== Phosphoethanolamine for 1 day versus control medium: negative-mode lipids of mouse OT-I CD8+ T cells ==

Activated OT-I CD8+ T cells from mice were expanded in RPMI with IL-2. For the final day, some cultures also received phosphoethanolamine (pEtn) at the level found in tumour interstitial fluid. pEtn is the direct precursor of the head group of phosphatidylethanolamine (PE), made through the CDP-ethanolamine pathway.

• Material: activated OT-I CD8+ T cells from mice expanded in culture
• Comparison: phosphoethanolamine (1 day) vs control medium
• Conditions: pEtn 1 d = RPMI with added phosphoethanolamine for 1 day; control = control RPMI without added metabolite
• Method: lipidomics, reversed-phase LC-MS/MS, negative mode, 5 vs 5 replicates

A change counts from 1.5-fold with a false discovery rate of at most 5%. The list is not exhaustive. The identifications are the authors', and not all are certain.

Of 58 compounds tested, 11 were higher and 3 lower in “pEtn 1 d” than in “control”.

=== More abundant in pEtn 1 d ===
name	fold	consistent replicates
PE O-16:1_16:1	7.4×	5/5
PE 34:3	5.4×	5/5
PE O-16:1_18:2	5.2×	5/5
PE O-18:1_18:2	3.9×	5/5
PE 18:1_20:1	3.7×	5/5
PE 16:0_18:0	3.5×	5/5
PE 18:0_22:4	3×	5/5
PE O-18:1_18:1	3×	5/5
PE 17:0_18:1	2.8×	5/5
PE 18:1_22:5	2.7×	5/5
PE 18:0_20:3	2.4×	5/5

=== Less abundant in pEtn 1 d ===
metabolite	fold	consistent replicates
BMP 18:0_20:4	2.4×	5/5
PI 18:1_20:5	2×	5/5
PI 17:0_20:4	1.5×	5/5

All the lipids listed as rising are PEs, diacyl or ether-linked, with PE O-16:1_16:1 up about seven-fold. Three species fall: one bis(monoacylglycero)phosphate and two phosphatidylinositols.